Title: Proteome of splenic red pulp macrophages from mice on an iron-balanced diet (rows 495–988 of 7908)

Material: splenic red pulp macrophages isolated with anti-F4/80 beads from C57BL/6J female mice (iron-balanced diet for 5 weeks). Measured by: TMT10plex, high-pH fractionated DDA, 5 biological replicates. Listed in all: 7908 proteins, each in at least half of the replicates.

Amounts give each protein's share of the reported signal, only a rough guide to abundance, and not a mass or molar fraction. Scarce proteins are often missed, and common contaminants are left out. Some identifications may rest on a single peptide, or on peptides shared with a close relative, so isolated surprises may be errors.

rank	gene name	share (%)
495	Bod1l	0.043
496	Abr	0.043
497	Ilf3	0.043
498	Ighm	0.043
499	Pfas	0.043
500	Idh3a	0.043
501	Tagln2	0.043
502	Myl6	0.043
503	Zzef1	0.043
504	Puf60	0.043
505	Msh6	0.043
506	Ruvbl2	0.043
507	Ssb	0.043
508	Eml4	0.043
509	Prpf6	0.043
510	Rab8a	0.043
511	Nipbl	0.043
512	Myo18a	0.043
513	Sgpl1	0.043
514	Plbd1	0.043
515	Abce1	0.042
516	Trim28	0.042
517	Tap2	0.042
518	Apobr	0.042
519	Acaca	0.042
520	Apbb1ip	0.042
521	Bin2	0.042
522	Mta2	0.042
523	Uba2	0.042
524	Rnpep	0.042
525	Ctss	0.042
526	Prdx6	0.042
527	Akap13	0.042
528	Ppp1r12a	0.042
529	Bclaf1	0.042
530	Bzw1	0.042
531	Sars1	0.042
532	S100a9	0.042
533	Me2	0.042
534	Cpt1a	0.042
535	Cmas	0.042
536	Slfn5	0.042
537	Sart3	0.042
538	Eif3b	0.042
539	Adh5	0.041
540	Sin3a	0.041
541	Abcf1	0.041
542	Cd163	0.041
543	Hnrnpa1	0.041
544	Erap1	0.041
545	Dcps	0.041
546	Supt6h	0.041
547	Dkc1	0.041
548	Rpn2	0.041
549	Matr3	0.041
550	Capn2	0.041
551	Scp2	0.041
552	Atp5f1	0.041
553	Top1	0.041
554	Pnp	0.041
555	Aldh3a2	0.041
556	Fkbp5	0.041
557	Sod1	0.041
558	Txn	0.041
559	Itgb1	0.04
560	Slc25a20	0.04
561	Psmb3	0.04
562	Nfkb1	0.04
563	Itga4	0.04
564	Etfdh	0.04
565	Tardbp	0.04
566	Ap2a1	0.04
567	Asah1	0.04
568	Dnm2	0.04
569	Erlin2	0.04
570	Dnajc9	0.04
571	Acsl1	0.04
572	Mthfd1l	0.04
573	Eif3h	0.04
574	Casp8	0.039
575	Echs1	0.039
576	Ap3b1	0.039
577	Mcm7	0.039
578	Rpl18	0.039
579	Psma1	0.039
580	Gusb	0.039
581	Hnrnpdl	0.039
582	Cpt2	0.039
583	Cd177	0.039
584	Akr1a1	0.039
585	Atp6v1a	0.039
586	Tcea1	0.039
587	Psmc5	0.039
588	Park7	0.039
589	Vdac2	0.039
590	Pnpt1	0.039
591	Acadl	0.039
592	Ppm1g	0.039
593	Tap1	0.039
594	Adrbk1	0.039
595	Plaa	0.039
596	Anxa7	0.039
597	Coro1c	0.039
598	Acaa2	0.038
599	Lrrfip1	0.038
600	Cul3	0.038
601	Igf2r	0.038
602	Prpf40a	0.038
603	Arhgef2	0.038
604	Nbeal2	0.038
605	Sqrdl	0.038
606	Rpl19	0.038
607	Ppp5c	0.038
608	Atp8a1	0.038
609	F5	0.038
610	Synj1	0.038
611	Capza1	0.038
612	Dctn2	0.038
613	Ptpn11	0.038
614	Sec24c	0.038
615	Tufm	0.038
616	Twf2	0.038
617	Itpr1	0.038
618	Usp14	0.038
619	Septin1	0.038
620	Mogs	0.038
621	Psmb8	0.038
622	Arhgap1	0.038
623	Hadhb	0.038
624	Rpl12	0.037
625	Ap2a2	0.037
626	Stom	0.037
627	Itgax	0.037
628	Adss	0.037
629	Srsf3	0.037
630	Wnk1	0.037
631	Padi4	0.037
632	Pds5a	0.037
633	Cars1	0.037
634	Sacm1l	0.037
635	Serbp1	0.037
636	Heatr1	0.037
637	Snx2	0.037
638	Ola1	0.037
639	Mki67	0.037
640	Cpsf1	0.037
641	Hk2	0.037
642	Grap2	0.037
643	Srp72	0.037
644	Sec23ip	0.037
645	Aifm1	0.037
646	Cse1l	0.037
647	Ppwd1	0.037
648	Supt16	0.037
649	Uap1l1	0.037
650	Ckap5	0.037
651	Itpr3	0.037
652	Rpl27	0.037
653	Smu1	0.037
654	Lnpep	0.037
655	Pdcd11	0.037
656	Eif4a3	0.037
657	Son	0.037
658	Dstn	0.037
659	Atp1a1	0.037
660	Hectd1	0.037
661	Lrba	0.037
662	Nup133	0.036
663	Adsl	0.036
664	Ddx6	0.036
665	Dnm1l	0.036
666	B4galnt1	0.036
667	Fhod1	0.036
668	Acot7	0.036
669	Itgb3	0.036
670	Zyx	0.036
671	Slfn1	0.036
672	Prmt1	0.036
673	Cmtr1	0.036
674	Vac14	0.036
675	Ctsb	0.036
676	Syne2	0.036
677	Pxn	0.036
678	Acap2	0.036
679	Swap70	0.036
680	Acads	0.036
681	Uba7	0.036
682	Pik3cd	0.035
683	Atp13a1	0.035
684	Psme1	0.035
685	Rab1b	0.035
686	Acadm	0.035
687	Hnrnpab	0.035
688	Mlec	0.035
689	Gbp3	0.035
690	Srp54	0.035
691	Prkcb	0.035
692	Xrn2	0.035
693	Rpsa	0.035
694	Fgb	0.035
695	Pla2g4a	0.035
696	Mov10	0.035
697	Mybbp1a	0.035
698	Tes	0.035
699	Prosc	0.035
700	Eef1b	0.035
701	Ddi2	0.035
702	Ech1	0.035
703	Gpx1	0.035
704	Qars1	0.035
705	Epb41l2	0.035
706	Tgtp1	0.035
707	Ap3d1	0.035
708	Lman1	0.035
709	Hcfc1	0.035
710	Hip1	0.035
711	Psmd12	0.035
712	Ccdc88a	0.035
713	Hspa14	0.035
714	Fryl	0.035
715	Fga	0.035
716	Irak4	0.034
717	Ubr2	0.034
718	Nsun2	0.034
719	Mpo	0.034
720	Sept7	0.034
721	Gsto1	0.034
722	Ecpas	0.034
723	Acsl5	0.034
724	Ago2	0.034
725	Cc2d1b	0.034
726	Arsb	0.034
727	Gimap7	0.034
728	Dis3	0.034
729	Atrx	0.034
730	Pold1	0.034
731	Blvrb	0.034
732	Rnmt	0.034
733	Dlst	0.034
734	Washc5	0.034
735	Dpysl2	0.034
736	Rbm39	0.034
737	Tax1bp1	0.034
738	Psat1	0.034
739	Eif3l	0.034
740	Apmap	0.034
741	Sh3bgrl3	0.034
742	Dnajc2	0.034
743	Plek	0.034
744	Cyfip1	0.033
745	Pepd	0.033
746	Apaf1	0.033
747	Pabpc1	0.033
748	Raly	0.033
749	Thop1	0.033
750	Themis2	0.033
751	Cpne3	0.033
752	Prdx2	0.033
753	Dis3l2	0.033
754	Lactb	0.033
755	Rbm25	0.033
756	Sbds	0.033
757	Esd	0.033
758	Hdac1	0.033
759	Etf1	0.033
760	Cul1	0.033
761	Nop58	0.033
762	Atp2b1	0.033
763	Tmed2	0.033
764	Ctr9	0.033
765	Srsf4	0.033
766	Rpl13	0.033
767	Kcnab2	0.033
768	Dpp4	0.033
769	Glul	0.033
770	Eif2s1	0.033
771	Madd	0.033
772	Ywhah	0.033
773	Pals2	0.033
774	Cmpk1	0.033
775	Psmc2	0.033
776	Cul5	0.033
777	Lgals1	0.033
778	Elmo2	0.033
779	Samm50	0.033
780	Stt3a	0.033
781	Pnkp	0.033
782	Ilk	0.033
783	Casp3	0.033
784	Gak	0.033
785	Impa1	0.032
786	Stk4	0.032
787	Itgav	0.032
788	Dnajb11	0.032
789	Pdha1	0.032
790	Acat1	0.032
791	Sept2	0.032
792	Nudc	0.032
793	Snx6	0.032
794	Phf3	0.032
795	Sympk	0.032
796	Sbf1	0.032
797	Nrdc	0.032
798	Suclg2	0.032
799	Clint1	0.032
800	Rpl8	0.032
801	Phgdh	0.032
802	E9QAZ2	0.032
803	Osbp	0.032
804	Hibch	0.032
805	Adss1	0.032
806	Ddx42	0.032
807	Elob	0.032
808	Plxnb2	0.032
809	Top2a	0.032
810	Btk	0.032
811	Sf3a1	0.032
812	Dock5	0.032
813	Epb41l3	0.032
814	Itpr2	0.032
815	Nub1	0.032
816	Tra2b	0.032
817	Nmral1	0.032
818	Lipa	0.032
819	Eif3i	0.032
820	Utrn	0.032
821	Rbbp6	0.032
822	Ncbp1	0.032
823	Pik3cg	0.031
824	Srsf7	0.031
825	Rab1a	0.031
826	Pde2a	0.031
827	Pgam1	0.031
828	Baz1a	0.031
829	Ywhag	0.031
830	Cacybp	0.031
831	Rps6	0.031
832	Blvra	0.031
833	Impdh2	0.031
834	Zc3h15	0.031
835	Rack1	0.031
836	Exosc10	0.031
837	Smarca4	0.031
838	Svil	0.031
839	Rnf20	0.031
840	Tbcd	0.031
841	Gfpt1	0.031
842	Dnaja1	0.031
843	Dysf	0.031
844	Copg2	0.031
845	Eml2	0.031
846	Edc4	0.031
847	Smarcc2	0.031
848	Sri	0.031
849	H2-Ab1	0.031
850	Sod2	0.031
851	Ccdc93	0.031
852	Oxct1	0.031
853	Nomo1	0.031
854	Adar	0.03
855	Acsf2	0.03
856	Prpf4	0.03
857	Rpl14	0.03
858	Ogt	0.03
859	Cul2	0.03
860	Plcl2	0.03
861	Ankrd44	0.03
862	Rpl18a	0.03
863	Uqcrb	0.03
864	Sdhb	0.03
865	Srpra	0.03
866	Cyb5r3	0.03
867	Ctsh	0.03
868	Dnaja2	0.03
869	Slc25a24	0.03
870	Apeh	0.03
871	Pkn1	0.03
872	Gnpda1	0.03
873	Mcm2	0.03
874	Rab14	0.03
875	Tmed10	0.03
876	Rpl34	0.03
877	Gfm1	0.03
878	Naga	0.03
879	Capg	0.03
880	Hspe1	0.03
881	Paics	0.03
882	Jak1	0.03
883	Cdk5rap3	0.03
884	Rpl28	0.03
885	Blmh	0.03
886	Smc5	0.03
887	Hadh	0.03
888	Rrm1	0.03
889	Gbe1	0.03
890	Smarca2	0.03
891	Parp3	0.03
892	Arhgap25	0.03
893	Arfgef2	0.03
894	Fbl	0.03
895	Clasp2	0.03
896	Asap1	0.03
897	Sf3b1	0.03
898	Cald1	0.029
899	Rcc1	0.029
900	Rpl17	0.029
901	Bptf	0.029
902	Rps18	0.029
903	Smg1	0.029
904	Crlf3	0.029
905	Slc44a2	0.029
906	Ik	0.029
907	Gss	0.029
908	Atp6v1c1	0.029
909	Hprt1	0.029
910	Eif4b	0.029
911	Ranbp3	0.029
912	Dhrs1	0.029
913	Grb2	0.029
914	Prpf19	0.029
915	Acox3	0.029
916	Pak2	0.029
917	Wars1	0.029
918	Snrnp70	0.029
919	Serpinb1a	0.029
920	Ermp1	0.029
921	Nfkb2	0.029
922	Pdxk	0.029
923	Slc3a2	0.029
924	Cdc5l	0.029
925	Sugt1	0.029
926	Hck	0.029
927	Xpnpep1	0.029
928	Vps35l	0.029
929	Ikbkb	0.028
930	Camk2d	0.028
931	Eif2a	0.028
932	Eps15	0.028
933	Manba	0.028
934	Eif3d	0.028
935	Mmp8	0.028
936	Eif2s2	0.028
937	Rps6ka1	0.028
938	Hm13	0.028
939	Entpd1	0.028
940	Nars1	0.028
941	Metap2	0.028
942	Epb41	0.028
943	Wapl	0.028
944	Add3	0.028
945	Skic3	0.028
946	Erp44	0.028
947	Pgap1	0.028
948	Shmt2	0.028
949	Picalm	0.028
950	Tpm4	0.028
951	Alox5	0.028
952	Agps	0.028
953	Psmb2	0.028
954	Htatip2	0.028
955	Plcb2	0.028
956	Fn1	0.028
957	Scly	0.028
958	Ndufv1	0.028
959	Sord	0.028
960	Glod4	0.028
961	Gcc2	0.028
962	Bpnt1	0.028
963	Umps	0.028
964	Unc13d	0.028
965	Srsf6	0.028
966	Eef1d	0.027
967	Pfkl	0.027
968	Ganc	0.027
969	Cert1	0.027
970	Cdc42	0.027
971	Aqr	0.027
972	Map1s	0.027
973	Aldh18a1	0.027
974	Afg3l2	0.027
975	Colgalt1	0.027
976	Rela	0.027
977	Strn	0.027
978	Usp4	0.027
979	Nup155	0.027
980	Thumpd3	0.027
981	Lgals3	0.027
982	Prdx4	0.027
983	Ehd4	0.027
984	Eif4a1	0.027
985	Wdr44	0.027
986	F6SVV1	0.027
987	Cyb5a	0.027
988	Mapk14	0.027